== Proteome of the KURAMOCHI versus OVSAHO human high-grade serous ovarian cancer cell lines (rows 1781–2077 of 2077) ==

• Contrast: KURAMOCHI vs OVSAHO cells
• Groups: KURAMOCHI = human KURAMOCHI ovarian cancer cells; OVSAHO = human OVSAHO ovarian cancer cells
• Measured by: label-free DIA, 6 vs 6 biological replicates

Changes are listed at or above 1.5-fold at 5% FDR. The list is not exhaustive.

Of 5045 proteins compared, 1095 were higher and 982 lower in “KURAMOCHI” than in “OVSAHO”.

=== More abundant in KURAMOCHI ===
• LSM1, U6 snRNA-associated Sm-like protein LSm1 [O15116] [1.7-fold]
• YAP1, Transcriptional coactivator YAP1 [P46937] [1.7-fold]
• ARHGEF12, Rho guanine nucleotide exchange factor 12 [Q9NZN5] [1.7-fold]
• TOMM40, Mitochondrial import receptor subunit TOM40 homolog [O96008] [1.7-fold]
• DCAF7, DDB1- and CUL4-associated factor 7 [P61962] [1.7-fold]
• ADPGK, ADP-dependent glucokinase [Q9BRR6] [1.7-fold]
• RBFOX2, RNA binding protein fox-1 homolog 2 [O43251] [1.7-fold]
• PLA2G4A, Cytosolic phospholipase A2 [P47712] [1.7-fold]
• HMGB2, High mobility group protein B2 [P26583] [1.7-fold]
• SUB1, Activated RNA polymerase II transcriptional coactivator p15 [P53999] [1.7-fold]
• XRCC1, DNA repair protein XRCC1 [P18887] [1.7-fold]
• TOR1AIP2, Torsin-1A-interacting protein 2 [Q8NFQ8] [1.7-fold]
• TRIM32, E3 ubiquitin-protein ligase TRIM32 [Q13049] [1.7-fold]
• UROD, Uroporphyrinogen decarboxylase [P06132] [1.7-fold]
• ENAH, Protein enabled homolog [Q8N8S7] [1.7-fold]
• ATP6V1G1, V-type proton ATPase subunit G 1 [O75348] [1.7-fold]
• MANBA, Beta-mannosidase [O00462] [1.7-fold]
• TUBB3, Tubulin beta-3 chain [Q13509] [1.7-fold]
• NTMT1, N-terminal Xaa-Pro-Lys N-methyltransferase 1 [Q9BV86] [1.7-fold]
• STUB1, E3 ubiquitin-protein ligase CHIP [Q9UNE7] [1.7-fold]
• RABGGTA, Geranylgeranyl transferase type-2 subunit alpha [Q92696] [1.7-fold]
• PCNP, PEST proteolytic signal-containing nuclear protein [Q8WW12] [1.7-fold]
• ABI1, Abl interactor 1 [Q8IZP0] [1.7-fold]
• CHP1, Calcineurin B homologous protein 1 [Q99653] [1.7-fold]
• RBM47, RNA-binding protein 47 [A0AV96] [1.7-fold]
• TUBB, Tubulin beta chain [P07437] [1.7-fold]
• PKN2, Serine/threonine-protein kinase N2 [Q16513] [1.7-fold]
• CAPZB, F-actin-capping protein subunit beta [P47756] [1.7-fold]
• ATP6V0A1, V-type proton ATPase 116 kDa subunit a 1 [Q93050] [1.7-fold]
• ZNF326, DBIRD complex subunit ZNF326 [Q5BKZ1] [1.7-fold]
• MLST8, Target of rapamycin complex subunit LST8 [Q9BVC4] [1.7-fold]
• IST1, IST1 homolog [P53990] [1.7-fold]
• P4HA2, Prolyl 4-hydroxylase subunit alpha-2 [O15460] [1.7-fold]
• DLST, Dihydrolipoyllysine-residue succinyltransferase component of 2-oxoglutarate dehydrogenase complex, mitochondrial [P36957] [1.7-fold]
• VPS11, Vacuolar protein sorting-associated protein 11 homolog [Q9H270] [1.7-fold]
• COG5, Conserved oligomeric Golgi complex subunit 5 [Q9UP83] [1.7-fold]
• MPRIP, Myosin phosphatase Rho-interacting protein [Q6WCQ1] [1.7-fold]
• NCKAP1, Nck-associated protein 1 [Q9Y2A7] [1.7-fold]
• RFC3, Replication factor C subunit 3 [P40938] [1.7-fold]
• METAP1, Methionine aminopeptidase 1 [P53582] [1.7-fold]
• MAP4K4, Mitogen-activated protein kinase kinase kinase kinase 4 [O95819] [1.7-fold]
• OLA1, Obg-like ATPase 1 [Q9NTK5] [1.7-fold]
• HAT1, Histone acetyltransferase type B catalytic subunit [O14929] [1.7-fold]
• TMEM87A, Transmembrane protein 87A [Q8NBN3] [1.7-fold]
• DNAJC8, DnaJ homolog subfamily C member 8 [O75937] [1.7-fold]
• CD99, CD99 antigen [P14209] [1.7-fold]
• CAP1, Adenylyl cyclase-associated protein 1 [Q01518] [1.7-fold]
• PIP4P1, Type 1 phosphatidylinositol 4,5-bisphosphate 4-phosphatase [Q86T03] [1.7-fold]
• MAPK3, Mitogen-activated protein kinase 3 [P27361] [1.7-fold]
• LRRC40, Leucine-rich repeat-containing protein 40 [Q9H9A6] [1.7-fold]
• GALE, UDP-glucose 4-epimerase [Q14376] [1.7-fold]
• GPAA1, GPI-anchor transamidase component GPAA1 [O43292] [1.7-fold]
• ZMYM2, Zinc finger MYM-type protein 2 [Q9UBW7] [1.7-fold]
• ORC4, Origin recognition complex subunit 4 [O43929] [1.7-fold]
• ASDURF, ASNSD1 upstream open reading frame protein [L0R819] [1.6-fold]
• CLPB, Mitochondrial disaggregase [Q9H078] [1.6-fold]
• S100A11, Protein S100-A11 [P31949] [1.6-fold]
• SOD1, Superoxide dismutase [Cu-Zn] [P00441] [1.6-fold]
• APIP, Methylthioribulose-1-phosphate dehydratase [Q96GX9] [1.6-fold]
• NUBP1, Cytosolic Fe-S cluster assembly factor NUBP1 [P53384] [1.6-fold]
• AKR7A2, Aflatoxin B1 aldehyde reductase member 2 [O43488] [1.6-fold]
• SMPDL3B, Acid sphingomyelinase-like phosphodiesterase 3b [Q92485] [1.6-fold]
• HDHD5, Haloacid dehalogenase-like hydrolase domain-containing 5 [Q9BXW7] [1.6-fold]
• SCEL, Sciellin [O95171] [1.6-fold]
• SHROOM3, Protein Shroom3 [Q8TF72] [1.6-fold]
• ARMC1, Armadillo repeat-containing protein 1 [Q9NVT9] [1.6-fold]
• CBR1, Carbonyl reductase [NADPH] 1 [P16152] [1.6-fold]
• FRMD8, FERM domain-containing protein 8 [Q9BZ67] [1.6-fold]
• DCAF6, DDB1- and CUL4-associated factor 6 [Q58WW2] [1.6-fold]
• CALM1/CALM2/CALM3, Calmodulin-1 [P0DP23] [1.6-fold]
• GCC2, GRIP and coiled-coil domain-containing protein 2 [Q8IWJ2] [1.6-fold]
• CASP7, Caspase-7 [P55210] [1.6-fold]
• VPS26B, Vacuolar protein sorting-associated protein 26B [Q4G0F5] [1.6-fold]
• EPS8L1, Epidermal growth factor receptor kinase substrate 8-like protein 1 [Q8TE68] [1.6-fold]
• ZC3H15, Zinc finger CCCH domain-containing protein 15 [Q8WU90] [1.6-fold]
• CTNND1, Catenin delta-1 [O60716] [1.6-fold]
• HMOX2, Heme oxygenase 2 [P30519] [1.6-fold]
• PPP3CB/PPP3CA, Serine/threonine-protein phosphatase 2B catalytic subunit beta isoform [P16298] [1.6-fold]
• SLC25A24, Mitochondrial adenyl nucleotide antiporter SLC25A24 [Q6NUK1] [1.6-fold]
• NASP, Nuclear autoantigenic sperm protein [P49321] [1.6-fold]
• TJP1, Tight junction protein 1 [Q07157] [1.6-fold]
• NLN, Neurolysin, mitochondrial [Q9BYT8] [1.6-fold]
• DCTPP1, dCTP pyrophosphatase 1 [Q9H773] [1.6-fold]
• ATP6V1E1, V-type proton ATPase subunit E 1 [P36543] [1.6-fold]
• SAE1, SUMO-activating enzyme subunit 1 [Q9UBE0] [1.6-fold]
• SNF8, Vacuolar-sorting protein SNF8 [Q96H20] [1.6-fold]
• RETREG3, Reticulophagy regulator 3 [Q86VR2] [1.6-fold]
• VCL, Vinculin [P18206] [1.6-fold]
• FSCN1, Fascin [Q16658] [1.6-fold]
• TUBB4A/TUBB/TUBB4B/…, Tubulin beta-4A chain [P04350] [1.6-fold]
• ARPC1B, Actin-related protein 2/3 complex subunit 1B [O15143] [1.6-fold]
• CMC2, COX assembly mitochondrial protein 2 homolog [Q9NRP2] [1.6-fold]
• PYGO2, Pygopus homolog 2 [Q9BRQ0] [1.6-fold]
• TBC1D23, TBC1 domain family member 23 [Q9NUY8] [1.6-fold]
• APEX1, DNA repair nuclease/redox regulator APEX1 [P27695] [1.6-fold]
• VKORC1, Vitamin K epoxide reductase complex subunit 1 [Q9BQB6] [1.6-fold]
• ATG16L1, Autophagy-related protein 16-1 [Q676U5] [1.6-fold]
• PACSIN2, Protein kinase C and casein kinase substrate in neurons protein 2 [Q9UNF0] [1.6-fold]
• PLCG2, 1-phosphatidylinositol 4,5-bisphosphate phosphodiesterase gamma-2 [P16885] [1.6-fold]
• EPS15, Epidermal growth factor receptor substrate 15 [P42566] [1.6-fold]
• SBF1, Myotubularin-related protein 5 [O95248] [1.6-fold]
• LBH, Protein LBH [Q53QV2] [1.6-fold]
• ARFGEF1, Brefeldin A-inhibited guanine nucleotide-exchange protein 1 [Q9Y6D6] [1.6-fold]
• POGZ, Pogo transposable element with ZNF domain [Q7Z3K3] [1.6-fold]
• TRAF2, TNF receptor-associated factor 2 [Q12933] [1.6-fold]
• MSI2, RNA-binding protein Musashi homolog 2 [Q96DH6] [1.6-fold]
• THUMPD1, THUMP domain-containing protein 1 [Q9NXG2] [1.6-fold]
• TRIP6, Thyroid receptor-interacting protein 6 [Q15654] [1.6-fold]
• BAG5, BAG family molecular chaperone regulator 5 [Q9UL15] [1.6-fold]
• WASF2, Actin-binding protein WASF2 [Q9Y6W5] [1.6-fold]
• NOMO1, BOS complex subunit NOMO1 [Q15155] [1.6-fold]
• DPP3, Dipeptidyl peptidase 3 [Q9NY33] [1.6-fold]
• PELP1, Proline-, glutamic acid- and leucine-rich protein 1 [Q8IZL8] [1.6-fold]
• SUSD2, Sushi domain-containing protein 2 [Q9UGT4] [1.6-fold]
• WAC, WW domain-containing adapter protein with coiled-coil [Q9BTA9] [1.6-fold]
• MBIP, MAP3K12-binding inhibitory protein 1 [Q9NS73] [1.6-fold]
• ABCC1, Multidrug resistance-associated protein 1 [P33527] [1.6-fold]
• SNX1, Sorting nexin-1 [Q13596] [1.6-fold]
• TRIP13, Pachytene checkpoint protein 2 homolog [Q15645] [1.6-fold]
• UBA6, Ubiquitin-like modifier-activating enzyme 6 [A0AVT1] [1.6-fold]
• DNAJB6, DnaJ homolog subfamily B member 6 [O75190] [1.6-fold]
• ELOB, Elongin-B [Q15370] [1.6-fold]
• SNAP23, Synaptosomal-associated protein 23 [O00161] [1.6-fold]
• CTNNA1, Catenin alpha-1 [P35221] [1.6-fold]
• ARNT, Aryl hydrocarbon receptor nuclear translocator [P27540] [1.6-fold]
• PREPL, Prolyl endopeptidase-like [Q4J6C6] [1.6-fold]
• SEPTIN8, Septin-8 [Q92599] [1.6-fold]
• SDHAF2, Succinate dehydrogenase assembly factor 2, mitochondrial [Q9NX18] [1.6-fold]
• PM20D2, Xaa-Arg dipeptidase [Q8IYS1] [1.6-fold]
• ARMC8, Armadillo repeat-containing protein 8 [Q8IUR7] [1.6-fold]
• EIF5A, Eukaryotic translation initiation factor 5A-1 [P63241] [1.6-fold]
• HSDL1, Inactive hydroxysteroid dehydrogenase-like protein 1 [Q3SXM5] [1.6-fold]
• DBNL, Drebrin-like protein [Q9UJU6] [1.6-fold]
• PPP3CA, Protein phosphatase 3 catalytic subunit alpha [Q08209] [1.6-fold]
• STAT3, Signal transducer and activator of transcription 3 [P40763] [1.6-fold]
• H6PD, GDH/6PGL endoplasmic bifunctional protein [O95479] [1.6-fold]
• CTTNBP2NL, CTTNBP2 N-terminal-like protein [Q9P2B4] [1.6-fold]
• LXN, Latexin [Q9BS40] [1.6-fold]
• NCLN, BOS complex subunit NCLN [Q969V3] [1.6-fold]
• UBE2G1, Ubiquitin-conjugating enzyme E2 G1 [P62253] [1.6-fold]
• HMGCS1, Hydroxymethylglutaryl-CoA synthase, cytoplasmic [Q01581] [1.6-fold]
• SDF4, 45 kDa calcium-binding protein [Q9BRK5] [1.6-fold]
• OTUD7B, OTU domain-containing protein 7B [Q6GQQ9] [1.6-fold]
• RABIF, Guanine nucleotide exchange factor MSS4 [P47224] [1.6-fold]
• PANK4, 4'-phosphopantetheine phosphatase [Q9NVE7] [1.6-fold]
• BCKDHB, 2-oxoisovalerate dehydrogenase subunit beta, mitochondrial [P21953] [1.6-fold]
• SURF4, Surfeit locus protein 4 [O15260] [1.6-fold]
• DDB1, DNA damage-binding protein 1 [Q16531] [1.6-fold]
• GMPR2, GMP reductase 2 [Q9P2T1] [1.6-fold]
• SHROOM1, Protein Shroom1 [Q2M3G4] [1.6-fold]
• KIF1A, Kinesin-like protein KIF1A [Q12756] [1.6-fold]
• CLIP1, CAP-Gly domain-containing linker protein 1 [P30622] [1.6-fold]
• TMEM11, Transmembrane protein 11, mitochondrial [P17152] [1.6-fold]
• PRKCD, Protein kinase C delta type [Q05655] [1.5-fold]
• ATP6V1A, V-type proton ATPase catalytic subunit A [P38606] [1.5-fold]
• DSTN, Destrin [P60981] [1.5-fold]
• PTGS1, Prostaglandin G/H synthase 1 [P23219] [1.5-fold]
• FAM114A1, Protein NOXP20 [Q8IWE2] [1.5-fold]
• TUBA4A/TUBA1C, Tubulin alpha-4A chain [P68366] [1.5-fold]
• SCRIB, Protein scribble homolog [Q14160] [1.5-fold]
• APOE, Apolipoprotein E [P02649] [1.5-fold]
• PLBD2, Putative phospholipase B-like 2 [Q8NHP8] [1.5-fold]
• CTTN, Src substrate cortactin [Q14247] [1.5-fold]
• VAPA, Vesicle-associated membrane protein-associated protein A [Q9P0L0] [1.5-fold]
• FLAD1, FAD synthase [Q8NFF5] [1.5-fold]
• AK3, GTP:AMP phosphotransferase AK3, mitochondrial [Q9UIJ7] [1.5-fold]
• MARK2, Serine/threonine-protein kinase MARK2 [Q7KZI7] [1.5-fold]
• GMFB, Glia maturation factor beta [P60983] [1.5-fold]
• CBR3, Carbonyl reductase [NADPH] 3 [O75828] [1.5-fold]
• CLTA, Clathrin light chain A [P09496] [1.5-fold]
• SLC12A4, Solute carrier family 12 member 4 [Q9UP95] [1.5-fold]
• ARFIP1, Arfaptin-1 [P53367] [1.5-fold]
• STMN1, Stathmin [P16949] [1.5-fold]
• RNPEP, Aminopeptidase B [Q9H4A4] [1.5-fold]
• ITPA, Inosine triphosphate pyrophosphatase [Q9BY32] [1.5-fold]
• ECI1, Enoyl-CoA delta isomerase 1, mitochondrial [P42126] [1.5-fold]
• TARS1, Threonine--tRNA ligase 1, cytoplasmic [P26639] [1.5-fold]
• MIDEAS, Mitotic deacetylase-associated SANT domain protein [Q6PJG2] [1.5-fold]
• BRK1, Protein BRICK1 [Q8WUW1] [1.5-fold]
• STAMBP, STAM-binding protein [O95630] [1.5-fold]
• RANBP9, Ran-binding protein 9 [Q96S59] [1.5-fold]
• RABL6, Rab-like protein 6 [Q3YEC7] [1.5-fold]
• DYNC1H1, Cytoplasmic dynein 1 heavy chain 1 [Q14204] [1.5-fold]
• DDX39B, Spliceosome RNA helicase DDX39B [Q13838] [1.5-fold]
• NMT1, Glycylpeptide N-tetradecanoyltransferase 1 [P30419] [1.5-fold]
• NUDC, Nuclear migration protein nudC [Q9Y266] [1.5-fold]
• BPHL, Serine hydrolase BPHL [Q86WA6] [1.5-fold]
• PLEKHG2, Pleckstrin homology domain-containing family G member 2 [Q9H7P9] [1.5-fold]
• UBE2L6, Ubiquitin/ISG15-conjugating enzyme E2 L6 [O14933] [1.5-fold]
• GOLPH3L, Golgi phosphoprotein 3-like [Q9H4A5] [1.5-fold]
• ATXN7L3B, Ataxin-7-like protein 3B [Q96GX2] [1.5-fold]
• HEBP1, Heme-binding protein 1 [Q9NRV9] [1.5-fold]
• CUX1, Homeobox protein cut-like 1 [P39880] [1.5-fold]
• EHD1, EH domain-containing protein 1 [Q9H4M9] [1.5-fold]
• VAPB, Vesicle-associated membrane protein-associated protein B/C [O95292] [1.5-fold]
• STX6, Syntaxin-6 [O43752] [1.5-fold]
• OSTF1, Osteoclast-stimulating factor 1 [Q92882] [1.5-fold]
• ALDOA, Fructose-bisphosphate aldolase A [P04075] [1.5-fold]
• OSBPL2, Oxysterol-binding protein-related protein 2 [Q9H1P3] [1.5-fold]
• STK4/STK3, Serine/threonine-protein kinase 4 [Q13043] [1.5-fold]
• ERC1, ELKS/Rab6-interacting/CAST family member 1 [Q8IUD2] [1.5-fold]
• ERG28, Ergosterol biosynthetic protein 28 homolog [Q9UKR5] [1.5-fold]
• RAF1, RAF proto-oncogene serine/threonine-protein kinase [P04049] [1.5-fold]
• UBA2, SUMO-activating enzyme subunit 2 [Q9UBT2] [1.5-fold]
• RCN2, Reticulocalbin-2 [Q14257] [1.5-fold]
• SGSH, N-sulphoglucosamine sulphohydrolase [P51688] [1.5-fold]
• COL26A1, Collagen alpha-1(XXVI) chain [Q96A83] [1.5-fold]
• C19orf12, Protein C19orf12 [Q9NSK7] [1.5-fold]
• PTK7, Inactive tyrosine-protein kinase 7 [Q13308] [1.5-fold]

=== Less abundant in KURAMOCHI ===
• PPP4R1, Serine/threonine-protein phosphatase 4 regulatory subunit 1 [Q8TF05] [1.6-fold]
• UQCC1, Ubiquinol-cytochrome c reductase complex assembly factor 1 [Q9NVA1] [1.6-fold]
• BOP1, Ribosome biogenesis protein BOP1 [Q14137] [1.6-fold]
• GIPC1, PDZ domain-containing protein GIPC1 [O14908] [1.6-fold]
• GRPEL1, GrpE protein homolog 1, mitochondrial [Q9HAV7] [1.6-fold]
• NPM1, Nucleophosmin [P06748] [1.6-fold]
• LAMP1, Lysosome-associated membrane glycoprotein 1 [P11279] [1.6-fold]
• NMD3, 60S ribosomal export protein NMD3 [Q96D46] [1.6-fold]
• ACSS2, Acetyl-coenzyme A synthetase, cytoplasmic [Q9NR19] [1.6-fold]
• ITPR3, Inositol 1,4,5-trisphosphate-gated calcium channel ITPR3 [Q14573] [1.6-fold]
• DLGAP5, Disks large-associated protein 5 [Q15398] [1.6-fold]
• NUFIP2, FMR1-interacting protein NUFIP2 [Q7Z417] [1.6-fold]
• DPP4, Dipeptidyl peptidase 4 [P27487] [1.6-fold]
• GTPBP6, Putative GTP-binding protein 6 [O43824] [1.6-fold]
• RBM10, RNA-binding protein 10 [P98175] [1.6-fold]
• COX6B1, Cytochrome c oxidase subunit 6B1 [P14854] [1.6-fold]
• TNFAIP2, Tumor necrosis factor alpha-induced protein 2 [Q03169] [1.6-fold]
• ZNF593, Zinc finger protein 593 [O00488] [1.6-fold]
• HOOK1, Protein Hook homolog 1 [Q9UJC3] [1.6-fold]
• TBCB, Tubulin-folding cofactor B [Q99426] [1.6-fold]
• BAIAP2L1, BAR/IMD domain-containing adapter protein 2-like 1 [Q9UHR4] [1.6-fold]
• IMPDH1, Inosine-5'-monophosphate dehydrogenase 1 [P20839] [1.6-fold]
• SRI, Sorcin [P30626] [1.6-fold]
• UBQLN4, Ubiquilin-4 [Q9NRR5] [1.6-fold]
• SRP14, Signal recognition particle 14 kDa protein [P37108] [1.6-fold]
• WDR75, WD repeat-containing protein 75 [Q8IWA0] [1.6-fold]
• AARS1, Alanine--tRNA ligase, cytoplasmic [P49588] [1.6-fold]
• FBXO2, F-box only protein 2 [Q9UK22] [1.6-fold]
• C5orf24, UPF0461 protein C5orf24 [Q7Z6I8] [1.6-fold]
• DNAJC2, DnaJ homolog subfamily C member 2 [Q99543] [1.6-fold]
• MRTO4, mRNA turnover protein 4 homolog [Q9UKD2] [1.6-fold]
• SMARCA1, SWI/SNF-related matrix-associated actin-dependent regulator of chromatin subfamily A member 1 [P28370] [1.6-fold]
• ARHGEF7, Rho guanine nucleotide exchange factor 7 [Q14155] [1.6-fold]
• AUP1, Lipid droplet-regulating VLDL assembly factor AUP1 [Q9Y679] [1.6-fold]
• FDPS, Farnesyl pyrophosphate synthase [P14324] [1.5-fold]
• CCDC22, Coiled-coil domain-containing protein 22 [O60826] [1.5-fold]
• RBM26, RNA-binding protein 26 [Q5T8P6] [1.5-fold]
• HIKESHI, Protein Hikeshi [Q53FT3] [1.5-fold]
• AGPAT5, 1-acyl-sn-glycerol-3-phosphate acyltransferase epsilon [Q9NUQ2] [1.5-fold]
• EIF2B4, Translation initiation factor eIF2B subunit delta [Q9UI10] [1.5-fold]
• GNL1, Guanine nucleotide-binding protein-like 1 [P36915] [1.5-fold]
• WDR43, WD repeat-containing protein 43 [Q15061] [1.5-fold]
• ANAPC4, Anaphase-promoting complex subunit 4 [Q9UJX5] [1.5-fold]
• DNAJC7, DnaJ homolog subfamily C member 7 [Q99615] [1.5-fold]
• TAF15, TATA-binding protein-associated factor 2N [Q92804] [1.5-fold]
• TRMT61B, tRNA (adenine(58)-N(1))-methyltransferase, mitochondrial [Q9BVS5] [1.5-fold]
• ZNF346, Zinc finger protein 346 [Q9UL40] [1.5-fold]
• BRIX1, Ribosome biogenesis protein BRX1 homolog [Q8TDN6] [1.5-fold]
• PREB, Guanine nucleotide-exchange factor SEC12 [Q9HCU5] [1.5-fold]
• WDR6, tRNA (34-2'-O)-methyltransferase regulator WDR6 [Q9NNW5] [1.5-fold]
• QTRT2, Queuine tRNA-ribosyltransferase accessory subunit 2 [Q9H974] [1.5-fold]
• RBM42, RNA-binding protein 42 [Q9BTD8] [1.5-fold]
• UQCC2, Ubiquinol-cytochrome c reductase complex assembly factor 2 [Q9BRT2] [1.5-fold]
• FRG1, Protein FRG1 [Q14331] [1.5-fold]
• YIPF5, Protein YIPF5 [Q969M3] [1.5-fold]
• NOP2, 28S rRNA (cytosine(4447)-C(5))-methyltransferase [P46087] [1.5-fold]
• CTR9, RNA polymerase-associated protein CTR9 homolog [Q6PD62] [1.5-fold]
• SRM, Spermidine synthase [P19623] [1.5-fold]
• EBNA1BP2, Probable rRNA-processing protein EBP2 [Q99848] [1.5-fold]
• TMED2, Transmembrane emp24 domain-containing protein 2 [Q15363] [1.5-fold]
• NDUFB10, NADH dehydrogenase [ubiquinone] 1 beta subcomplex subunit 10 [O96000] [1.5-fold]
• CMTM6, CKLF-like MARVEL transmembrane domain-containing protein 6 [Q9NX76] [1.5-fold]
• DARS2, Aspartate--tRNA ligase, mitochondrial [Q6PI48] [1.5-fold]
• SRPRB, Signal recognition particle receptor subunit beta [Q9Y5M8] [1.5-fold]
• DNAJC9, DnaJ homolog subfamily C member 9 [Q8WXX5] [1.5-fold]
• MARS1, Methionine--tRNA ligase, cytoplasmic [P56192] [1.5-fold]
• PACSIN3, Protein kinase C and casein kinase substrate in neurons protein 3 [Q9UKS6] [1.5-fold]
• CPSF1, Cleavage and polyadenylation specificity factor subunit 1 [Q10570] [1.5-fold]
• RHOT1, Mitochondrial Rho GTPase 1 [Q8IXI2] [1.5-fold]
• ELP1, Elongator complex protein 1 [O95163] [1.5-fold]
• NLRX1, NLR family member X1 [Q86UT6] [1.5-fold]
• LDHB, L-lactate dehydrogenase B chain [P07195] [1.5-fold]
• GTF2H4, General transcription factor IIH subunit 4 [Q92759] [1.5-fold]
• GLT8D1, Glycosyltransferase 8 domain-containing protein 1 [Q68CQ7] [1.5-fold]
• WBP11, WW domain-binding protein 11 [Q9Y2W2] [1.5-fold]
• ILF2, Interleukin enhancer-binding factor 2 [Q12905] [1.5-fold]
• UBA5, Ubiquitin-like modifier-activating enzyme 5 [Q9GZZ9] [1.5-fold]
• UFC1, Ubiquitin-fold modifier-conjugating enzyme 1 [Q9Y3C8] [1.5-fold]
• MTA2, Metastasis-associated protein MTA2 [O94776] [1.5-fold]
• LCLAT1, Lysocardiolipin acyltransferase 1 [Q6UWP7] [1.5-fold]
• BRI3BP, BRI3-binding protein [Q8WY22] [1.5-fold]
• ATE1, Arginyl-tRNA--protein transferase 1 [O95260] [1.5-fold]
• TRMT61A, tRNA (adenine(58)-N(1))-methyltransferase catalytic subunit TRMT61A [Q96FX7] [1.5-fold]
• TACO1, Translational activator of cytochrome c oxidase 1 [Q9BSH4] [1.5-fold]
• ACAT1, Acetyl-CoA acetyltransferase, mitochondrial [P24752] [1.5-fold]
• TOE1, Target of EGR1 protein 1 [Q96GM8] [1.5-fold]
• UBL4A, Ubiquitin-like protein 4A [P11441] [1.5-fold]
• SREK1, Splicing regulatory glutamine/lysine-rich protein 1 [Q8WXA9] [1.5-fold]